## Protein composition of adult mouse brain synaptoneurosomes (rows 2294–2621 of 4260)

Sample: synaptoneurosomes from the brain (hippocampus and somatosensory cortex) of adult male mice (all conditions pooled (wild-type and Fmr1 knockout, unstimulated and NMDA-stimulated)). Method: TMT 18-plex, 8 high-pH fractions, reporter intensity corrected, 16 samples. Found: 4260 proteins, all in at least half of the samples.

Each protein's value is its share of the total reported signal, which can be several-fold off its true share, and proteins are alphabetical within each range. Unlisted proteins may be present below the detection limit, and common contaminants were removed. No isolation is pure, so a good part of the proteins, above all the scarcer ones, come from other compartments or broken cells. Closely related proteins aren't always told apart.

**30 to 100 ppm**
Gene name,Protein id,Protein,Known location
Abhd10,Q6PE15,"Palmitoyl-protein thioesterase ABHD10, mitochondrial",mitochondrion
Acads,Q07417,"Short-chain specific acyl-CoA dehydrogenase, mitochondrial",mitochondrion
Acat2,Q8CAY6,"Acetyl-CoA acetyltransferase, cytosolic",cytoplasm and cytosol
Acbd6,Q9D061,Acyl-CoA-binding domain-containing protein 6,cytoplasm and nucleus
Acp2,P24638,Lysosomal acid phosphatase,lysosome
Acsf3,Q3URE1,"Malonate--CoA ligase ACSF3, mitochondrial",mitochondrion
Acsl5,Q8JZR0,Long-chain-fatty-acid--CoA ligase 5,mitochondrion and endoplasmic reticulum
Acss1,Q99NB1,"Acetyl-coenzyme A synthetase 2-like, mitochondrial",mitochondrion
Adgrb2,Q8CGM1,Adhesion G protein-coupled receptor B2,cell membrane and secreted
Adra2a,Q01338,Alpha-2A adrenergic receptor,cell membrane
Ahcyl2,Q68FL4,Putative adenosylhomocysteinase 3,cytoplasm and microsome
Akt2,Q60823,RAC-beta serine/threonine-protein kinase,cytoplasm and nucleus
Aldh3b1,Q80VQ0,Aldehyde dehydrogenase family 3 member B1,cell membrane
Ankrd34a,B2RW11,Ankyrin repeat domain 34A,
Ap3s1,Q9DCR2,AP-3 complex subunit sigma-1,Golgi and cytoplasmic vesicle membrane
Apeh,Q8R146,Acylamino-acid-releasing enzyme,cytoplasm
Aplp2,Q06335,Amyloid beta precursor like protein 2,cell membrane and nucleus
Arcn1,Q5XJY5,Coatomer subunit delta,cytoplasm and Golgi
Arf5,P84084,ADP-ribosylation factor 5,Golgi and cytoplasm
Arf6,P62331,ADP-ribosylation factor 6,cytoplasm and cytosol
Arfgef2,A2A5R2,Brefeldin A-inhibited guanine nucleotide-exchange protein 2,cytoplasm and membrane
Arfgef3,Q3UGY8,Brefeldin A-inhibited guanine nucleotide-exchange protein 3,cytoplasmic vesicle and secretory vesicle
Arhgap12,Q8C0D4,Rho GTPase-activating protein 12,
Arhgap39,P59281,Rho GTPase-activating protein 39,nucleus
Arl3,Q9WUL7,ADP-ribosylation factor-like protein 3,Golgi and cytoplasm
Armc10,Q9D0L7,Armadillo repeat-containing protein 10,endoplasmic reticulum and mitochondrion
Arpin,Q9D0A3,Arpin,cell projection and lamellipodium
Ate1,Q9Z2A5,Arginyl-tRNA--protein transferase 1,nucleus and cytoplasm
Atg9a,Q68FE2,Autophagy-related protein 9A,preautophagosomal structure membrane and cytoplasmic vesicle
Bcap29,Q61334,B-cell receptor-associated protein 29,endoplasmic reticulum
Blvrb,Q923D2,Flavin reductase (NADPH),cytoplasm
Brcc3,P46737,Lys-63-specific deubiquitinase BRCC36,nucleus and cytoplasm
Bri3bp,Q8BXV2,BRI3-binding protein,mitochondrion
Brox,Q8K2Q7,BRO1 domain-containing protein BROX,nucleus
Bscl2,Q9Z2E9,Seipin,endoplasmic reticulum and lipid droplet
C1qtnf4,Q8R066,Complement C1q tumor necrosis factor-related protein 4,secreted
C2cd4c,Q5HZI2,C2 calcium-dependent domain-containing protein 4C,
C2cd5,Q7TPS5,C2 domain-containing protein 5,cytoplasmic vesicle membrane and cytoplasm
Ca14,Q9WVT6,Carbonic anhydrase 14,membrane
Cad,B2RQC6,Multifunctional protein CAD,cytoplasm and nucleus
Calcoco1,Q8CGU1,Calcium-binding and coiled-coil domain-containing protein 1,cytoplasm and nucleus
Cavin1,O54724,Caveolae-associated protein 1,membrane and caveola
Ccdc22,Q9JIG7,Coiled-coil domain-containing protein 22,endosome and cytoplasm
Ccdc28a,Q3UFK1,Coiled-coil domain containing 28A,
Cck,P09240,Cholecystokinin,secreted
Cd59a,O55186,CD59A glycoprotein,cell membrane and secreted
Cdc42bpa,Q3UU96,Serine/threonine-protein kinase MRCK alpha,cytoplasm and cell projection
Cds2,Q99L43,Phosphatidate cytidylyltransferase 2,endoplasmic reticulum
Chmp2a,Q9DB34,Charged multivesicular body protein 2a,late endosome membrane and cytoplasm
Chmp5,Q9D7S9,Charged multivesicular body protein 5,cytoplasm and cytosol
Chtop,Q9CY57,Chromatin target of PRMT1 protein,nucleus and nucleolus
Clcn3,P51791,H(+)/Cl(-) exchange transporter 3,cytoplasmic vesicle and secretory vesicle membrane
Clcn6,O35454,H(+)/Cl(-) exchange transporter 6,late endosome membrane
Clptm1,Q8VBZ3,Putative lipid scramblase CLPTM1,membrane
Cnot1,Q6ZQ08,CCR4-NOT transcription complex subunit 1,cytoplasm and p-body
Cnst,Q8CBC4,Consortin,cell membrane and Golgi
Cntn3,Q07409,Contactin-3,cell membrane
Cntnap4,Q99P47,Contactin-associated protein-like 4,presynaptic cell membrane
Coa3,Q9D2R6,"Cytochrome c oxidase assembly factor 3 homolog, mitochondrial",mitochondrion
Col4a1,P02463,Collagen alpha-1(IV) chain,secreted and extracellular space
Copa,Q8CIE6,Coatomer subunit alpha,cytoplasm and Golgi
Cops7b,Q8BV13,COP9 signalosome complex subunit 7b,cytoplasm and nucleus
Cops8,Q8VBV7,COP9 signalosome complex subunit 8,cytoplasm and nucleus
Coq5,Q9CXI0,"2-methoxy-6-polyprenyl-1,4-benzoquinol methylase, mitochondrial",mitochondrion
Cox18,Q8VC74,"Cytochrome c oxidase assembly protein COX18, mitochondrial",mitochondrion
Cx3cl1,O35188,Fractalkine,cell membrane and secreted
Dcakd,Q8BHC4,Dephospho-CoA kinase domain-containing protein,
Dcun1d2,Q8BZJ7,DCN1-like protein 2,cytoplasm and nucleus
Ddost,O54734,Dolichyl-diphosphooligosaccharide--protein glycosyltransferase 48 kDa subunit,endoplasmic reticulum
Denr,Q9CQJ6,Density-regulated protein,cytoplasm
Dgkd,E9PUQ8,Diacylglycerol kinase delta,cell membrane and membrane
Dgkq,Q6P5E8,Diacylglycerol kinase theta,cytoplasm and cytosol
Diaph1,O08808,Protein diaphanous homolog 1,cell membrane and cell projection
Dis3l2,Q8CI75,DIS3-like exonuclease 2,cytoplasm and p-body
Dkk3,Q9QUN9,Dickkopf-related protein 3,secreted
Dnajb4,Q9D832,DnaJ homolog subfamily B member 4,cytoplasm and cell membrane
Dnajc10,Q9DC23,DnaJ homolog subfamily C member 10,endoplasmic reticulum
Dnal1,Q05A62,Dynein axonemal light chain 1,cytoplasm and cytoskeleton
Dock7,Q8R1A4,Dedicator of cytokinesis protein 7,cell projection and axon
Drg2,Q9QXB9,Developmentally-regulated GTP-binding protein 2,nucleus and cytoplasm
Eif3d,O70194,Eukaryotic translation initiation factor 3 subunit D,cytoplasm
Eif3i,Q9QZD9,Eukaryotic translation initiation factor 3 subunit I,cytoplasm
Eif4g2,Q62448,Eukaryotic translation initiation factor 4 gamma 2,
Elmo1,Q8BPU7,Engulfment and cell motility protein 1,cytoplasm and cell membrane
Emc4,Q9CZX9,ER membrane protein complex subunit 4,endoplasmic reticulum
Epb41,P48193,Protein 4.1,nucleus and cytoplasm
Eps8,Q08509,Epidermal growth factor receptor kinase substrate 8,cytoplasm and cell cortex
Erlec1,Q8VEH8,Endoplasmic reticulum lectin 1,endoplasmic reticulum
Exoc5,Q3TPX4,Exocyst complex component 5,cytoplasm and midbody
FAM120A,Q6A0A9,Constitutive coactivator of PPAR-gamma-like protein 1,cytoplasm and cell membrane
Fam177a1,Q8BR63,Protein FAM177A1,
Fam241b,Q9D882,Protein FAM241B,membrane
Fibp,Q9JI19,Acidic fibroblast growth factor intracellular-binding protein,nucleus and endomembrane system
Fkbp1b,Q9Z2I2,Peptidyl-prolyl cis-trans isomerase FKBP1B,cytoplasm and sarcoplasmic reticulum
Flnb,Q80X90,Filamin-B,cytoplasm and cell cortex
Fmn2,Q9JL04,Formin-2,cytoplasm and cytoskeleton
Fnbp1l,Q8K012,Formin-binding protein 1-like,cytoplasm and cytoskeleton
Fnta,Q61239,Protein farnesyltransferase/geranylgeranyltransferase type-1 subunit alpha,
Fry,E9Q8I9,Protein furry homolog,cytoplasm and cytoskeleton
Fsd1l,Q8BYN5,FSD1-like protein,
Gabra2,P26048,Gamma-aminobutyric acid receptor subunit alpha-2,postsynaptic cell membrane and cell membrane
Gabrb2,P63137,Gamma-aminobutyric acid receptor subunit beta-2,postsynaptic cell membrane and cell membrane
Gadd45gip1,Q9CR59,Large ribosomal subunit protein mL64,mitochondrion and nucleus
Gba2,Q69ZF3,Non-lysosomal glucosylceramidase,endoplasmic reticulum and Golgi
Get3,O54984,ATPase GET3,cytoplasm and endoplasmic reticulum
Gga1,Q8R0H9,ADP-ribosylation factor-binding protein GGA1,Golgi and endosome membrane
Gipc1,Q9Z0G0,PDZ domain-containing protein GIPC1,cytoplasm and membrane
Gnai3,Q9DC51,Guanine nucleotide-binding protein G(i) subunit alpha-3,cytoplasm and cell membrane
Gnb4,P29387,Guanine nucleotide-binding protein subunit beta-4,
GOLGA7B,Q9D428,Golgin subfamily A member 7B,cell membrane and Golgi
Grk6,O70293,G protein-coupled receptor kinase 6,membrane
Grm8,P47743,Metabotropic glutamate receptor 8,cell membrane
Gspt2,Q149F3,Eukaryotic peptide chain release factor GTP-binding subunit ERF3B,cytoplasm
Gtpbp1,O08582,GTP-binding protein 1,cytoplasm
Hdhd2,Q3UGR5,Haloacid dehalogenase-like hydrolase domain-containing protein 2,
Hdhd5,Q91WM2,Haloacid dehalogenase-like hydrolase domain-containing 5,
Hectd1,Q69ZR2,E3 ubiquitin-protein ligase HECTD1,
Hexb,P20060,Beta-hexosaminidase subunit beta,lysosome and cytoplasmic vesicle
Hnrnpf,Q9Z2X1,Heterogeneous nuclear ribonucleoprotein F,nucleus and nucleoplasm
Hnrnph1,O35737,Heterogeneous nuclear ribonucleoprotein H,nucleus and nucleoplasm
Homer3,Q99JP6,Homer protein homolog 3,cytoplasm and postsynaptic density
Iars1,Q8BU30,"Isoleucine--tRNA ligase, cytoplasmic",cytoplasm and cytosol
Ide,Q9JHR7,Insulin-degrading enzyme,cytoplasm and cytosol
Idi1,P58044,Isopentenyl-diphosphate Delta-isomerase 1,peroxisome
Inpp5f,Q8CDA1,Phosphatidylinositide phosphatase SAC2,membrane and clathrin-coated pit
Itsn2,Q9Z0R6,Intersectin-2,cytoplasm
Katnb1,Q8BG40,Katanin p80 WD40 repeat-containing subunit B1,cytoplasm and cytoskeleton
Kcna4,Q61423,Potassium voltage-gated channel subfamily A member 4,cell membrane and cell projection
Kcnb1,Q03717,Potassium voltage-gated channel subfamily B member 1,cell membrane and perikaryon
Kcnj3,P63250,G protein-activated inward rectifier potassium channel 1,membrane
Kif3b,Q61771,Kinesin-like protein KIF3B,cytoplasm and cytoskeleton
Kif5a,P33175,Kinesin heavy chain isoform 5A,cytoplasm and perinuclear region
Kpna3,O35344,Importin subunit alpha-4,cytoplasm and nucleus
Kpna6,O35345,Importin subunit alpha-7,cytoplasm
Kyat3,Q71RI9,Kynurenine--oxoglutarate transaminase 3,
Lamc1,P02468,Laminin subunit gamma-1,secreted and extracellular space
Lamtor1,Q9CQ22,Ragulator complex protein LAMTOR1,lysosome and late endosome membrane
Lamtor2,Q9JHS3,Ragulator complex protein LAMTOR2,late endosome membrane and lysosome
Lamtor5,Q9D1L9,Ragulator complex protein LAMTOR5,lysosome and cytoplasm
Larp1,Q6ZQ58,La-related protein 1,cytoplasm and cytoplasmic granule
Letmd1,Q924L1,LETM1 domain-containing protein 1,mitochondrion and nucleus
Lgi3,Q8K406,Leucine-rich repeat LGI family member 3,secreted and cytoplasmic vesicle
Limch1,Q3UH68,LIM and calponin homology domains-containing protein 1,cytoplasm and cytoskeleton
Lpgat1,Q91YX5,Acyl-CoA:lysophosphatidylglycerol acyltransferase 1,endoplasmic reticulum
Lrrc4c,Q8C031,Leucine-rich repeat-containing protein 4C,postsynaptic cell membrane
Lrrtm1,Q8K377,Leucine-rich repeat transmembrane neuronal protein 1,cell membrane and postsynaptic cell membrane
Mal2,Q8BI08,Protein MAL2,cell membrane and apical cell membrane
Man2c1,Q91W89,Alpha-mannosidase 2C1,cytoplasm
Manf,Q9CXI5,Mesencephalic astrocyte-derived neurotrophic factor,secreted and endoplasmic reticulum
Mat2a,Q3THS6,S-adenosylmethionine synthase isoform type-2,
Metap2,O08663,Methionine aminopeptidase 2,cytoplasm
Mien1,Q9CQ86,Migration and invasion enhancer 1,cytoplasm and cytosol
Mipep,A6H611,Mitochondrial intermediate peptidase,mitochondrion
Mocs3,A2BDX3,Adenylyltransferase and sulfurtransferase MOCS3,cytoplasm and cytosol
Mon2,Q80TL7,Protein MON2 homolog,early endosome membrane
Mpdz,Q8VBX6,Multiple PDZ domain protein,cell membrane and apical cell membrane
Mrpl11,Q9CQF0,Large ribosomal subunit protein uL11m,mitochondrion
Mrpl15,Q9CPR5,Large ribosomal subunit protein uL15m,mitochondrion
Mrpl46,Q9EQI8,Large ribosomal subunit protein mL46,mitochondrion
Mrps22,Q9CXW2,Small ribosomal subunit protein mS22,mitochondrion
Mrps27,Q8BK72,Small ribosomal subunit protein mS27,cytoplasm and mitochondrion
Mrps7,Q80X85,Small ribosomal subunit protein uS7m,mitochondrion
Mrtfb,P59759,Myocardin-related transcription factor B,nucleus
Mt2,P02798,Metallothionein-2,
Mtmr12,Q80TA6,Myotubularin-related protein 12,cytoplasm and sarcoplasmic reticulum
Mtmr2,Q9Z2D1,"Phosphatidylinositol-3,5-bisphosphate 3-phosphatase MTMR2",cytoplasm and early endosome membrane
Mtnd4,P03911,NADH-ubiquinone oxidoreductase chain 4,mitochondrion
Mtss2,Q6P9S0,Protein MTSS 2,cytoplasm and cell projection
Mtus2,Q3UHD3,Microtubule-associated tumor suppressor candidate 2 homolog,cytoplasm and cytoskeleton
Mybbp1a,Q7TPV4,Myb-binding protein 1A,nucleus and nucleolus
Mydgf,Q9CPT4,Myeloid-derived growth factor,secreted and endoplasmic reticulum
Myl6b,Q8CI43,Myosin light chain 6B,
Naca,P70670,"Nascent polypeptide-associated complex subunit alpha, muscle-specific form",cytoplasm and nucleus
Nav1,Q8CH77,Neuron navigator 1,cytoplasm and cytoskeleton
Ndufaf3,Q9JKL4,NADH dehydrogenase [ubiquinone] 1 alpha subcomplex assembly factor 3,nucleus and mitochondrion
Nell2,Q61220,Protein kinase C-binding protein NELL2,secreted
Nomo1,Q6GQT9,BOS complex subunit NOMO1,endoplasmic reticulum
Npc2,Q9Z0J0,NPC intracellular cholesterol transporter 2,secreted and endoplasmic reticulum
Npdc1,Q64322,Neural proliferation differentiation and control protein 1,membrane
Nsmf,Q99NF2,NMDA receptor synaptonuclear signaling and neuronal migration factor,nucleus and cytoplasm
Nt5c3b,Q3UFY7,7-methylguanosine phosphate-specific 5'-nucleotidase,cytoplasm
Ntng2,Q8R4F1,Netrin-G2,cell membrane
Nudcd3,Q8R1N4,NudC domain-containing protein 3,
Nudt11/Nudt10,P0C028,Diphosphoinositol polyphosphate phosphohydrolase 3-beta,cytoplasm
Nudt5,Q9JKX6,ADP-sugar pyrophosphatase,nucleus
Nup160,Q9Z0W3,Nuclear pore complex protein Nup160,nucleus and nuclear pore complex
Osbpl6,Q8BXR9,Oxysterol-binding protein-related protein 6,nucleus and cytoplasm
Osbpl8,B9EJ86,Oxysterol-binding protein-related protein 8,endoplasmic reticulum and nucleus
Pacs2,Q3V3Q7,Phosphofurin acidic cluster sorting protein 2,endoplasmic reticulum and mitochondrion
Pag1,Q3U1F9,Phosphoprotein associated with glycosphingolipid-enriched microdomains 1,cell membrane
Pde8b,E9Q4S1,"High affinity cAMP-specific and IBMX-insensitive 3',5'-cyclic phosphodiesterase 8B",
Pdlim5,Q8CI51,PDZ and LIM domain protein 5,postsynaptic density and presynapse
Pds5b,Q4VA53,Sister chromatid cohesion protein PDS5 homolog B,nucleus
Pdzd11,Q9CZG9,PDZ domain-containing protein 11,cytoplasm and cell junction
Peak1,Q69Z38,Inactive tyrosine-protein kinase PEAK1,cytoplasm and cytoskeleton
Pgam5,Q8BX10,"Serine/threonine-protein phosphatase PGAM5, mitochondrial",mitochondrion
Pgbd5,D3YZI9,PiggyBac transposable element-derived protein 5,nucleus
Pik3r4,Q8VD65,Phosphoinositide 3-kinase regulatory subunit 4,late endosome and cytoplasmic vesicle
Pld1,Q9Z280,Phospholipase D1,cytoplasm and perinuclear region
Pmpcb,Q9CXT8,Mitochondrial-processing peptidase subunit beta,mitochondrion
Pnn,O35691,Pinin,nucleus and cell junction
Ppig,A2AR02,Peptidyl-prolyl cis-trans isomerase G,nucleus
Ppil1,Q9D0W5,Peptidyl-prolyl cis-trans isomerase-like 1,nucleus
Ppm1b,P36993,Protein phosphatase 1B,cytoplasm and cytosol
Ppp1r21,Q3TDD9,Protein phosphatase 1 regulatory subunit 21,early endosome
Prickle1,Q3U5C7,Prickle-like protein 1,nucleus and cytoplasm
Prkab2,Q6PAM0,5'-AMP-activated protein kinase subunit beta-2,
Prkg2,Q61410,cGMP-dependent protein kinase 2,apical cell membrane and cell membrane
Prpf19,Q99KP6,Pre-mRNA-processing factor 19,nucleus and nucleoplasm
Prune1,Q8BIW1,Exopolyphosphatase PRUNE1,cytoplasm and nucleus
Prxl2b,Q9DB60,Prostamide/prostaglandin F synthase,cytoplasm and cytosol
Psma2,P49722,Proteasome subunit alpha type-2,cytoplasm and nucleus
Psmd12,Q9D8W5,26S proteasome non-ATPase regulatory subunit 12,
Psmd7,P26516,26S proteasome non-ATPase regulatory subunit 7,
Psmd9,Q9CR00,26S proteasome non-ATPase regulatory subunit 9,
Psmg1,Q9JK23,Proteasome assembly chaperone 1,cytoplasm and endoplasmic reticulum
Ptges2,Q8BWM0,Prostaglandin E synthase 2,Golgi and nucleus
Ptgfrn,Q9WV91,Prostaglandin F2 receptor negative regulator,endoplasmic reticulum and Golgi
Ptp4a2,O70274,Protein tyrosine phosphatase type IVA 2,cell membrane and early endosome
Ptrh2,Q8R2Y8,"Peptidyl-tRNA hydrolase 2, mitochondrial",mitochondrion
Pvalb,P32848,Parvalbumin alpha,
Rab11fip2,G3XA57,Rab11 family-interacting protein 2,cell membrane and recycling endosome membrane
Rab9a,Q9R0M6,Ras-related protein Rab-9A,cell membrane and endoplasmic reticulum
Rabgef1,Q9JM13,Rab5 GDP/GTP exchange factor,cytoplasm and early endosome
Rae1,Q8C570,mRNA export factor,cytoplasm and nucleus
Ralbp1,Q62172,RalA-binding protein 1,cell membrane and cytoplasm
Ranbp9,P69566,Ran-binding protein 9,cytoplasm and cell membrane
Rap2b,P61226,Ras-related protein Rap-2b,recycling endosome membrane
Rbmxl1,Q91VM5,"RNA binding motif protein, X-linked-like-1",nucleus
Reep1,Q8BGH4,Receptor expression-enhancing protein 1,membrane and mitochondrion
Reps2,Q80XA6,RalBP1-associated Eps domain-containing protein 2,cytoplasm
Ric8a,Q3TIR3,Chaperone Ric-8A,cytoplasm and cell cortex
Rilpl1,Q9JJC6,RILP-like protein 1,cytoplasm and cytosol
Rimoc1,Q8BR90,RAB7A-interacting MON1-CCZ1 complex subunit 1,cytoplasm and cytosol
Rnf214,Q8BFU3,RING finger protein 214,
Rnpep,Q8VCT3,Aminopeptidase B,secreted
RO60,O08848,RNA-binding protein Ro60,cytoplasm
Rpl22,P67984,Large ribosomal subunit protein eL22,cytoplasm
Rpl23,P62830,Large ribosomal subunit protein uL14,cytoplasm
Rpl29,P47915,Large ribosomal subunit protein eL29,cytoplasm
Rpl32,P62911,Large ribosomal subunit protein eL32,cytoplasm
Rpl8,P62918,Large ribosomal subunit protein uL2,cytoplasm
Rplp1,P47955,Large ribosomal subunit protein P1,
Rps15a,P62245,Small ribosomal subunit protein uS8,cytoplasm and nucleus
Rps26,P62855,Small ribosomal subunit protein eS26,cytoplasm and cytosol
Rps27,Q6ZWU9,Small ribosomal subunit protein eS27,cytoplasm and nucleus
Rptor,Q8K4Q0,Regulatory-associated protein of mTOR,cytoplasm and lysosome
Rtn4rl2,Q7M6Z0,Reticulon-4 receptor-like 2,cell membrane and membrane raft
Scd2/Scd1/Scd3,P13011,Stearoyl-CoA desaturase 2,endoplasmic reticulum and microsome membrane
Scfd1,Q8BRF7,Sec1 family domain-containing protein 1,cytoplasm and endoplasmic reticulum
Sec24c,A0A286YDI8,"SEC24 homolog C, COPII coat complex component",
Sec61b,Q9CQS8,Protein transport protein Sec61 subunit beta,endoplasmic reticulum
Sec63,Q8VHE0,Translocation protein SEC63 homolog,endoplasmic reticulum
Sel1l,Q9Z2G6,Protein sel-1 homolog 1,endoplasmic reticulum
Sema4d,O09126,Semaphorin-4D,cell membrane
Sepsecs,Q6P6M7,O-phosphoseryl-tRNA(Sec) selenium transferase,cytoplasm
Sf1,Q64213,Splicing factor 1,nucleus
Sf3b5,Q923D4,Splicing factor 3B subunit 5,nucleus
Shisa6,Q3UH99,Protein shisa-6,postsynaptic density membrane
Shisa9,Q9CZN4,Protein shisa-9,cell projection and dendritic spine membrane
Slc25a33,Q3TZX3,Solute carrier family 25 member 33,mitochondrion
Slc25a42,Q8R0Y8,Mitochondrial coenzyme A transporter SLC25A42,mitochondrion
Slc6a7,Q6PGE7,Sodium-dependent proline transporter,synaptic cell membrane
Slc7a5,Q9Z127,Large neutral amino acids transporter small subunit 1,apical cell membrane and cell membrane
Slc9a6,A1L3P4,Sodium/hydrogen exchanger 6,endosome membrane and recycling endosome membrane
Smap2,Q7TN29,Stromal membrane-associated protein 2,cytoplasm
Snrk,Q8VDU5,SNF-related serine/threonine-protein kinase,nucleus
Snrnp70,Q62376,U1 small nuclear ribonucleoprotein 70 kDa,nucleus and nucleoplasm
Snrpb/Snrpn,P27048,Small nuclear ribonucleoprotein-associated protein B,cytoplasm and cytosol
Spart,Q8R1X6,Spartin,cytoplasm and midbody
Specc1l,Q2KN98,Cytospin-A,cytoplasm and cytoskeleton
Spg7,Q3ULF4,Mitochondrial inner membrane m-AAA protease component paraplegin,mitochondrion
Spred1,Q924S8,"Sprouty-related, EVH1 domain-containing protein 1",cell membrane and membrane
Sqor,Q9R112,"Sulfide:quinone oxidoreductase, mitochondrial",mitochondrion
Srsf5,O35326,Serine/arginine-rich splicing factor 5,nucleus
Ssr1,Q9CY50,Translocon-associated protein subunit alpha,endoplasmic reticulum
Stim2,P83093,Stromal interaction molecule 2,endoplasmic reticulum
Stx16,Q8BVI5,Syntaxin-16,Golgi
Sub1,P11031,Activated RNA polymerase II transcriptional coactivator p15,nucleus
Supt6h,Q62383,Transcription elongation factor SPT6,nucleus
Supv3l1,Q80YD1,"ATP-dependent RNA helicase SUPV3L1, mitochondrial",nucleus and mitochondrion
Syap1,Q9D5V6,Synapse-associated protein 1,cytoplasm and perinuclear region
Syngr1,O55100,Synaptogyrin-1,cytoplasmic vesicle and secretory vesicle
Sypl1,O09117,Synaptophysin-like protein 1,cytoplasmic vesicle membrane and melanosome
Tacc1,Q6Y685,Transforming acidic coiled-coil-containing protein 1,cytoplasm and nucleus
Tapt1,Q4VBD2,Transmembrane anterior posterior transformation protein 1,cytoplasm and cytoskeleton
Tbce,Q8CIV8,Tubulin-specific chaperone E,cytoplasm and cytoskeleton
Tbl2,Q9R099,Transducin beta-like protein 2,
Tesc,Q9JKL5,Calcineurin B homologous protein 3,nucleus and cytoplasm
Timm10b,Q9WV96,Mitochondrial import inner membrane translocase subunit Tim10 B,mitochondrion
Timm8b,P62077,Mitochondrial import inner membrane translocase subunit Tim8 B,mitochondrion
Tiprl,Q8BH58,TIP41-like protein,cytoplasm
Tkfc,Q8VC30,Triokinase/FMN cyclase,
Tmed10,Q9D1D4,Transmembrane emp24 domain-containing protein 10,endoplasmic reticulum and Golgi
Tmed7,D3YZZ5,Transmembrane emp24 domain-containing protein 7,
Tmem256,Q5F285,Transmembrane protein 256,membrane
Tmem33,Q9CR67,Transmembrane protein 33,endoplasmic reticulum and melanosome
Tmx4,Q8C0L0,Thioredoxin-related transmembrane protein 4,nucleus and endoplasmic reticulum
Tpbg,Q9Z0L0,Trophoblast glycoprotein,cell membrane
Tpr,F6ZDS4,Nucleoprotein TPR,nucleus and nuclear pore complex
Tra2a,Q6PFR5,Transformer-2 protein homolog alpha,nucleus
Trappc13,Q3TIR1,Trafficking protein particle complex subunit 13,
Trappc4,Q9ES56,Trafficking protein particle complex subunit 4,postsynaptic cell membrane and Golgi
Trpv2,Q9WTR1,Transient receptor potential cation channel subfamily V member 2,cell membrane and cytoplasm
Tsc2,Q61037,Tuberin,lysosome and cytoplasm
Tspan15,F7BWT7,Tetraspanin-15,cell membrane and late endosome membrane
Tstd3,Q9D0B5,Thiosulfate sulfurtransferase/rhodanese-like domain-containing protein 3,
Ttc9,Q3V038,Tetratricopeptide repeat protein 9A,
Ttc9c,Q810A3,Tetratricopeptide repeat protein 9C,
Tubg1/Tubg2,P83887,Tubulin gamma-1 chain,cytoplasm and cytoskeleton
Tusc2,Q9WVF8,Tumor suppressor candidate 2,
U2surp,Q6NV83,U2 snRNP-associated SURP motif-containing protein,nucleus
Ubap2l,Q80X50,Ubiquitin-associated protein 2-like,nucleus and chromosome
Ube2v1,Q9CZY3,Ubiquitin-conjugating enzyme E2 variant 1,nucleus
Ubfd1,Q78JW9,Ubiquitin domain-containing protein UBFD1,
Ubl5,Q9EPV8,Ubiquitin-like protein 5,cytoplasm and nucleus
Ubxn7,Q6P5G6,UBX domain-containing protein 7,nucleus
Ufc1,Q9CR09,Ubiquitin-fold modifier-conjugating enzyme 1,
Ufd1,P70362,Ubiquitin recognition factor in ER-associated degradation protein 1,nucleus and cytoplasm
Upf2,A2AT37,Regulator of nonsense transcripts 2,cytoplasm and perinuclear region
Usp24,B1AY13,Ubiquitin carboxyl-terminal hydrolase 24,
Vac14,Q80WQ2,Protein VAC14 homolog,endosome membrane and microsome membrane
Vps33a,Q9D2N9,Vacuolar protein sorting-associated protein 33A,cytoplasmic vesicle and late endosome membrane
Vti1b,O88384,Vesicle transport through interaction with t-SNAREs homolog 1B,early endosome membrane and late endosome membrane
Wdr77,Q99J09,Methylosome protein WDR77,nucleus and cytoplasm
Znf512,Q69Z99,Zinc finger protein 512,nucleus
Znrd2,P56873,Protein ZNRD2,cytoplasm
Zwint,Q9CQU5,Outer kinetochore KNL1 complex subunit ZWINT,nucleus and chromosome